# PE 15:0_16:0

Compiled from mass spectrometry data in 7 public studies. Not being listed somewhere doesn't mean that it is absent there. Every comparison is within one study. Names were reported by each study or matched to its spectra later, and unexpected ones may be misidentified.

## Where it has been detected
  whole body (Haemonchus contortus) — 1 study
  bone (Homo sapiens) — 1 study
  stool (Homo sapiens) — 1 study
  MCF-7 cells (Homo sapiens) — 1 study
  T-47D cells (Homo sapiens) — 1 study
  A549 cells (Homo sapiens) — 1 study
  MIA PaCa-2 cells (Homo sapiens) — 1 study
  feces (Mus musculus) — 1 study

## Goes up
  palbociclib (200 nM, 7 days) vs DMSO, in human T-47D breast cancer cells: 1.9× (n=4)
  giredestrant plus palbociclib (7 days) vs DMSO, in human T-47D breast cancer cells: 1.7× (n=4)